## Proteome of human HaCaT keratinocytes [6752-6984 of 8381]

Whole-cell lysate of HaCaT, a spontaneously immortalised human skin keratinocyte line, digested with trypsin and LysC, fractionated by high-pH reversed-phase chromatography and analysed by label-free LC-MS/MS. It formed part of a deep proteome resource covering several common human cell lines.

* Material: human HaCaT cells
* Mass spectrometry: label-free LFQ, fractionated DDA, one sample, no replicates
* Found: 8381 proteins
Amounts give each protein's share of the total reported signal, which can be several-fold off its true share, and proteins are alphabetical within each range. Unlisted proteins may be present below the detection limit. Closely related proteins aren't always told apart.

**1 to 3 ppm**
{"gene": "ABCD4", "description": "Lysosomal cobalamin transporter ABCD4"}
{"gene": "ACTR6", "description": "Actin-related protein 6"}
{"gene": "ADAT2", "description": "tRNA-specific adenosine deaminase 2"}
{"gene": "ADCK5", "description": "Uncharacterized aarF domain-containing protein kinase 5"}
{"gene": "ADGRG6", "description": "Adhesion G-protein coupled receptor G6"}
{"gene": "ADNP2", "description": "Activity-dependent neuroprotector homeobox protein 2"}
{"gene": "AKIRIN2", "description": "Akirin-2"}
{"gene": "ALKBH4", "description": "Alpha-ketoglutarate-dependent dioxygenase alkB homolog 4"}
{"gene": "AMPD3", "description": "AMP deaminase 3"}
{"gene": "ANAPC13", "description": "Anaphase-promoting complex subunit 13"}
{"gene": "ANKRD50", "description": "Ankyrin repeat domain-containing protein 50"}
{"gene": "ARID3B", "description": "AT-rich interactive domain-containing protein 3B"}
{"gene": "ASDURF", "description": "ASNSD1 upstream open reading frame protein"}
{"gene": "ASTE1", "description": "Single-strand DNA endonuclease ASTE1"}
{"gene": "ATL1", "description": "Atlastin-1"}
{"gene": "ATP11C", "description": "Phospholipid-transporting ATPase IG"}
{"gene": "ATP9B", "description": "Probable phospholipid-transporting ATPase IIB"}
{"gene": "B4DET1", "description": "DNA-directed RNA polymerase"}
{"gene": "B4DUE4", "description": "Serine/threonine-protein kinase 11-interacting protein"}
{"gene": "B4DXL9", "description": "cDNA FLJ53677, highly similar to Drebrin-like protein"}
{"gene": "B4E2V3", "description": "non-specific serine/threonine protein kinase"}
{"gene": "BCAS1", "description": "Breast carcinoma-amplified sequence 1"}
{"gene": "BCOR", "description": "BCL-6 corepressor"}
{"gene": "BLTP3A", "description": "Bridge-like lipid transfer protein family member 3A"}
{"gene": "BMP2K", "description": "BMP-2-inducible protein kinase"}
{"gene": "BNIP3L", "description": "BCL2/adenovirus E1B 19 kDa protein-interacting protein 3-like"}
{"gene": "BTBD2", "description": "BTB/POZ domain-containing protein 2"}
{"gene": "C18orf21", "description": "UPF0711 protein C18orf21"}
{"gene": "C3orf38", "description": "Uncharacterized protein C3orf38"}
{"gene": "C4orf33", "description": "UPF0462 protein C4orf33"}
{"gene": "C9orf40", "description": "Uncharacterized protein C9orf40"}
{"gene": "CADM4", "description": "Cell adhesion molecule 4"}
{"gene": "CALCOCO1", "description": "Calcium-binding and coiled-coil domain-containing protein 1"}
{"gene": "CASP10", "description": "Caspase-10"}
{"gene": "CCDC174", "description": "Coiled-coil domain-containing protein 174"}
{"gene": "CCDC77", "description": "Coiled-coil domain-containing protein 77"}
{"gene": "CDCA7L", "description": "Cell division cycle-associated 7-like protein"}
{"gene": "CELSR1", "description": "Cadherin EGF LAG seven-pass G-type receptor 1"}
{"gene": "CENPI", "description": "Centromere protein I"}
{"gene": "CENPN", "description": "Centromere protein N"}
{"gene": "CENPQ", "description": "Centromere protein Q"}
{"gene": "CENPV", "description": "Centromere protein V"}
{"gene": "CENPX", "description": "Centromere protein X"}
{"gene": "CEP57", "description": "Centrosomal protein of 57 kDa"}
{"gene": "CHPF2", "description": "Chondroitin sulfate glucuronyltransferase"}
{"gene": "CHTF8", "description": "Chromosome transmission fidelity protein 8 homolog"}
{"gene": "CLEC2B", "description": "C-type lectin domain family 2 member B"}
{"gene": "CLSTN1", "description": "Calsyntenin-1"}
{"gene": "COL4A1", "description": "Collagen alpha-1(IV) chain"}
{"gene": "COMMD7", "description": "COMM domain-containing protein 7"}
{"gene": "COQ4", "description": "Ubiquinone biosynthesis protein COQ4 homolog, mitochondrial"}
{"gene": "CYLD", "description": "Ubiquitin carboxyl-terminal hydrolase CYLD"}
{"gene": "DDHD1", "description": "Phospholipase DDHD1"}
{"gene": "DLG4", "description": "Disks large homolog 4"}
{"gene": "DTL", "description": "Denticleless protein homolog"}
{"gene": "DUSP23", "description": "Dual specificity protein phosphatase 23"}
{"gene": "DYNC2I1", "description": "Cytoplasmic dynein 2 intermediate chain 1"}
{"gene": "EDEM2", "description": "ER degradation-enhancing alpha-mannosidase-like protein 2"}
{"gene": "EPHA1", "description": "Ephrin type-A receptor 1"}
{"gene": "ERC2", "description": "ERC protein 2"}
{"gene": "FAM184A", "description": "Protein FAM184A"}
{"gene": "FASTKD3", "description": "FAST kinase domain-containing protein 3, mitochondrial"}
{"gene": "FBN2", "description": "Fibrillin-2"}
{"gene": "FBXL12", "description": "F-box/LRR-repeat protein 12"}
{"gene": "FBXO42", "description": "F-box only protein 42"}
{"gene": "FCHSD2", "description": "F-BAR and double SH3 domains protein 2"}
{"gene": "FIRRM", "description": "FIGNL1-interacting regulator of recombination and mitosis"}
{"gene": "FOXC1", "description": "Forkhead box protein C1"}
{"gene": "FOXO3", "description": "Forkhead box protein O3"}
{"gene": "FST", "description": "Follistatin"}
{"gene": "FUCA1", "description": "Tissue alpha-L-fucosidase"}
{"gene": "FURIN", "description": "Furin"}
{"gene": "GABARAPL2", "description": "Gamma-aminobutyric acid receptor-associated protein-like 2"}
{"gene": "GATA6", "description": "Transcription factor GATA-6"}
{"gene": "GCAT", "description": "2-amino-3-ketobutyrate coenzyme A ligase, mitochondrial"}
{"gene": "GDPGP1", "description": "GDP-D-glucose phosphorylase 1"}
{"gene": "GLT8D1", "description": "Glycosyltransferase 8 domain-containing protein 1"}
{"gene": "GPBP1L1", "description": "Vasculin-like protein 1"}
{"gene": "GSTCD", "description": "Glutathione S-transferase C-terminal domain-containing protein"}
{"gene": "GTF2H5", "description": "General transcription factor IIH subunit 5"}
{"gene": "HEMK2", "description": "Methyltransferase HEMK2"}
{"gene": "HES1", "description": "Transcription factor HES-1"}
{"gene": "HEXD", "description": "Hexosaminidase D"}
{"gene": "HLA-F", "description": "HLA class I histocompatibility antigen, alpha chain F"}
{"gene": "HOXC10", "description": "Homeobox protein Hox-C10"}
{"gene": "HSPA13", "description": "Heat shock 70 kDa protein 13"}
{"gene": "HSPB8", "description": "Heat shock protein beta-8"}
{"gene": "ICE2", "description": "Little elongation complex subunit 2"}
{"gene": "IFT70B/IFT70A", "description": "Intraflagellar transport protein 70B"}
{"gene": "IL1RAP", "description": "Interleukin-1 receptor accessory protein"}
{"gene": "IRF2", "description": "Interferon regulatory factor 2"}
{"gene": "ITPRIPL2", "description": "Inositol 1,4,5-trisphosphate receptor-interacting protein-like 2"}
{"gene": "KBTBD2", "description": "Kelch repeat and BTB domain-containing protein 2"}
{"gene": "KCNK1", "description": "Potassium channel subfamily K member 1"}
{"gene": "KCT2", "description": "Keratinocyte-associated transmembrane protein 2"}
{"gene": "KDM4B", "description": "Lysine-specific demethylase 4B"}
{"gene": "KDM6A", "description": "Lysine-specific demethylase 6A"}
{"gene": "KIAA0040", "description": "Uncharacterized protein KIAA0040"}
{"gene": "LHPP", "description": "Phospholysine phosphohistidine inorganic pyrophosphate phosphatase"}
{"gene": "LYRM1", "description": "LYR motif-containing protein 1"}
{"gene": "MANBAL", "description": "Protein MANBAL"}
{"gene": "MED10", "description": "Mediator of RNA polymerase II transcription subunit 10"}
{"gene": "MED7", "description": "Mediator of RNA polymerase II transcription subunit 7"}
{"gene": "MICU1", "description": "Calcium uptake protein 1, mitochondrial"}
{"gene": "MTERF3", "description": "Transcription termination factor 3, mitochondrial"}
{"gene": "MTERF4", "description": "Transcription termination factor 4, mitochondrial"}
{"gene": "MTFMT", "description": "Methionyl-tRNA formyltransferase, mitochondrial"}
{"gene": "MTMR14", "description": "Phosphatidylinositol-3,5-bisphosphate 3-phosphatase MTMR14"}
{"gene": "MTO1", "description": "5-taurinomethyluridine-[tRNA] synthase subunit MTO1, mitochondrial"}
{"gene": "MTRF1", "description": "Peptide chain release factor 1, mitochondrial"}
{"gene": "MTUS2", "description": "Microtubule-associated tumor suppressor candidate 2"}
{"gene": "NBR1", "description": "Next to BRCA1 gene 1 protein"}
{"gene": "NDUFV3", "description": "NADH dehydrogenase [ubiquinone] flavoprotein 3, mitochondrial"}
{"gene": "NEDD4", "description": "E3 ubiquitin-protein ligase NEDD4"}
{"gene": "NEXN", "description": "Nexilin"}
{"gene": "NFATC3", "description": "Nuclear factor of activated T-cells, cytoplasmic 3"}
{"gene": "NISCH", "description": "Nischarin"}
{"gene": "NOTCH2", "description": "Neurogenic locus notch homolog protein 2"}
{"gene": "NPHP4", "description": "Nephrocystin-4"}
{"gene": "NPRL3", "description": "GATOR1 complex protein NPRL3"}
{"gene": "NTAN1", "description": "Protein N-terminal asparagine amidohydrolase"}
{"gene": "NUDT3", "description": "Diphosphoinositol polyphosphate phosphohydrolase 1"}
{"gene": "P3H4", "description": "Endoplasmic reticulum protein SC65"}
{"gene": "PABIR1", "description": "PPP2R1A-PPP2R2A-interacting phosphatase regulator 1"}
{"gene": "PARD6G", "description": "Partitioning defective 6 homolog gamma"}
{"gene": "PAX9", "description": "Paired box protein Pax-9"}
{"gene": "PHF19", "description": "PHD finger protein 19"}
{"gene": "PHLDB3", "description": "Pleckstrin homology-like domain family B member 3"}
{"gene": "PIGB", "description": "GPI alpha-1,2-mannosyltransferase 3"}
{"gene": "PIGN", "description": "GPI ethanolamine phosphate transferase 1"}
{"gene": "PIKFYVE", "description": "1-phosphatidylinositol 3-phosphate 5-kinase"}
{"gene": "PIMREG", "description": "Protein PIMREG"}
{"gene": "PLA2G15", "description": "Lysosomal phospholipase A and acyltransferase"}
{"gene": "PLEKHH3", "description": "Pleckstrin homology domain-containing family H member 3"}
{"gene": "POLD4", "description": "DNA polymerase delta subunit 4"}
{"gene": "POMGNT2", "description": "Protein O-linked-mannose beta-1,4-N-acetylglucosaminyltransferase 2"}
{"gene": "POP5", "description": "Ribonuclease P/MRP protein subunit POP5"}
{"gene": "PPP1R35", "description": "Protein phosphatase 1 regulatory subunit 35"}
{"gene": "PPP4R3B", "description": "Serine/threonine-protein phosphatase 4 regulatory subunit 3B"}
{"gene": "PRR11", "description": "Proline-rich protein 11"}
{"gene": "PRTFDC1", "description": "Phosphoribosyltransferase domain-containing protein 1"}
{"gene": "PSMC3IP", "description": "Homologous-pairing protein 2 homolog"}
{"gene": "PTCD2", "description": "Pentatricopeptide repeat-containing protein 2, mitochondrial"}
{"gene": "PTS", "description": "6-pyruvoyl tetrahydrobiopterin synthase"}
{"gene": "PUS10", "description": "tRNA pseudouridine synthase Pus10"}
{"gene": "PWWP2A", "description": "PWWP domain-containing protein 2A"}
{"gene": "Q53G79", "description": "Carnitine O-palmitoyltransferase 2, mitochondrial"}
{"gene": "R3HDM4", "description": "R3H domain-containing protein 4"}
{"gene": "RAB33B", "description": "Ras-related protein Rab-33B"}
{"gene": "RAD17", "description": "Cell cycle checkpoint protein RAD17"}
{"gene": "RBM41", "description": "RNA-binding protein 41"}
{"gene": "RCOR3", "description": "REST corepressor 3"}
{"gene": "RELL1", "description": "RELT-like protein 1"}
{"gene": "RHBDD1", "description": "Rhomboid-related protein 4"}
{"gene": "RIN3", "description": "Ras and Rab interactor 3"}
{"gene": "ROGDI", "description": "Protein rogdi homolog"}
{"gene": "RPP14", "description": "Ribonuclease P protein subunit p14"}
{"gene": "RPP21", "description": "Ribonuclease P protein subunit p21"}
{"gene": "RTL8C/RTL8A/RTL8B", "description": "Retrotransposon Gag-like protein 8C"}
{"gene": "SAP30L", "description": "Histone deacetylase complex subunit SAP30L"}
{"gene": "SDR39U1", "description": "Epimerase family protein SDR39U1"}
{"gene": "SELENOT", "description": "Thioredoxin reductase-like selenoprotein T"}
{"gene": "SENP6", "description": "Sentrin-specific protease 6"}
{"gene": "SERINC5", "description": "Serine incorporator 5"}
{"gene": "SHB", "description": "SH2 domain-containing adapter protein B"}
{"gene": "SHQ1", "description": "Protein SHQ1 homolog"}
{"gene": "SIK2", "description": "Serine/threonine-protein kinase SIK2"}
{"gene": "SLC19A1", "description": "Reduced folate transporter"}
{"gene": "SLC25A40", "description": "Mitochondrial glutathione transporter SLC25A40"}
{"gene": "SLC25A44", "description": "Solute carrier family 25 member 44"}
{"gene": "SLC38A9", "description": "Neutral amino acid transporter 9"}
{"gene": "SLC41A3", "description": "Solute carrier family 41 member 3"}
{"gene": "SMIM13", "description": "Small integral membrane protein 13"}
{"gene": "SNAPC2", "description": "snRNA-activating protein complex subunit 2"}
{"gene": "SNX14", "description": "Sorting nexin-14"}
{"gene": "SOCS6", "description": "Suppressor of cytokine signaling 6"}
{"gene": "SP2", "description": "Transcription factor Sp2"}
{"gene": "SPACIA2", "description": "Synoviocyte proliferation associated in collagen-induced arthritis 2"}
{"gene": "SPOP", "description": "Speckle-type POZ protein"}
{"gene": "SPTY2D1", "description": "Protein SPT2 homolog"}
{"gene": "SREK1IP1", "description": "Protein SREK1IP1"}
{"gene": "SRSF8", "description": "Serine/arginine-rich splicing factor 8"}
{"gene": "SSH2", "description": "Protein phosphatase Slingshot homolog 2"}
{"gene": "SUMF1", "description": "Formylglycine-generating enzyme"}
{"gene": "SURF1", "description": "Surfeit locus protein 1"}
{"gene": "SUV39H1", "description": "Histone-lysine N-methyltransferase SUV39H1"}
{"gene": "TAF12", "description": "Transcription initiation factor TFIID subunit 12"}
{"gene": "TMCO4", "description": "Transmembrane and coiled-coil domain-containing protein 4"}
{"gene": "TMEM128", "description": "Transmembrane protein 128"}
{"gene": "TMEM14C", "description": "Transmembrane protein 14C"}
{"gene": "TMEM181", "description": "Transmembrane protein 181"}
{"gene": "TMEM38B", "description": "Trimeric intracellular cation channel type B"}
{"gene": "TMEM51", "description": "Transmembrane protein 51"}
{"gene": "TMPPE", "description": "Transmembrane protein with metallophosphoesterase domain"}
{"gene": "TNFAIP1", "description": "BTB/POZ domain-containing adapter for CUL3-mediated RhoA degradation protein 2"}
{"gene": "TOPORS", "description": "E3 ubiquitin-protein ligase Topors"}
{"gene": "TRAPPC1", "description": "Trafficking protein particle complex subunit 1"}
{"gene": "TRAPPC2/TRAPPC2B", "description": "Trafficking protein particle complex subunit 2"}
{"gene": "TRIM38", "description": "E3 ubiquitin-protein ligase TRIM38"}
{"gene": "TRNAU1AP", "description": "tRNA selenocysteine 1-associated protein 1"}
{"gene": "TTC33", "description": "Tetratricopeptide repeat protein 33"}
{"gene": "TTC8", "description": "Tetratricopeptide repeat protein 8"}
{"gene": "TUBE1", "description": "Tubulin epsilon chain"}
{"gene": "TXNDC11", "description": "Thioredoxin domain-containing protein 11"}
{"gene": "TXNL4B", "description": "Thioredoxin-like protein 4B"}
{"gene": "UBE2E3", "description": "Ubiquitin-conjugating enzyme E2 E3"}
{"gene": "UBL3", "description": "Ubiquitin-like protein 3"}
{"gene": "UQCC6", "description": "Ubiquinol-cytochrome c reductase complex assembly factor 6"}
{"gene": "USP13", "description": "Ubiquitin carboxyl-terminal hydrolase 13"}
{"gene": "USP42", "description": "Ubiquitin carboxyl-terminal hydrolase 42"}
{"gene": "WDR41", "description": "WD repeat domain 41"}
{"gene": "WDR45B", "description": "WD repeat domain phosphoinositide-interacting protein 3"}
{"gene": "WDTC1", "description": "WD and tetratricopeptide repeats protein 1"}
{"gene": "WWC3", "description": "Protein WWC3"}
{"gene": "XRCC3", "description": "DNA repair protein XRCC3"}
{"gene": "YY1AP1", "description": "YY1AP1 protein"}
{"gene": "ZBTB40", "description": "Zinc finger and BTB domain-containing protein 40"}
{"gene": "ZCCHC2", "description": "Zinc finger CCHC domain-containing protein 2"}
{"gene": "ZDHHC6", "description": "Palmitoyltransferase ZDHHC6"}
{"gene": "ZFP64", "description": "Zinc finger protein 64"}
{"gene": "ZFPM1", "description": "Zinc finger protein ZFPM1"}
{"gene": "ZFTRAF1", "description": "Zinc finger TRAF-type-containing protein 1"}
{"gene": "ZFYVE21", "description": "Zinc finger FYVE domain-containing protein 21"}
{"gene": "ZKSCAN8", "description": "Zinc finger protein with KRAB and SCAN domains 8"}
{"gene": "ZNF121", "description": "Zinc finger protein 121"}
{"gene": "ZNF142", "description": "Zinc finger protein 142"}
{"gene": "ZNF22", "description": "Zinc finger protein 22"}
{"gene": "ZNF358", "description": "Zinc finger protein 358"}
{"gene": "ZNF672", "description": "Zinc finger protein 672"}
{"gene": "ZNF706", "description": "Zinc finger protein 706"}
{"gene": "ZNHIT1", "description": "Zinc finger HIT domain-containing protein 1"}
{"gene": "ZRSR2/ZRSR2P1", "description": "U2 small nuclear ribonucleoprotein auxiliary factor 35 kDa subunit-related protein 2"}
{"gene": "ZSWIM8", "description": "Zinc finger SWIM domain-containing protein 8"}